**ACAA1 (Acetyl-CoA acyltransferase 1) in Chlorocebus sabaeus**

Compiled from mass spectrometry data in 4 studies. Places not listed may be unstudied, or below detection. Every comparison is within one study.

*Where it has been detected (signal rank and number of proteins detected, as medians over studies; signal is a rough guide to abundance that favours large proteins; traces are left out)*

  COS-7 cells; #1400 of 7900 (1 study)
  Vero E6 cells (Chlorocebus sabaeus with Severe acute respiratory syndrome coronavirus 2); #2200 of 4400 (3 studies, 900 to 4000)
  Vero E6 cells; #2500 of 5100 (2 studies, 840 to 4200)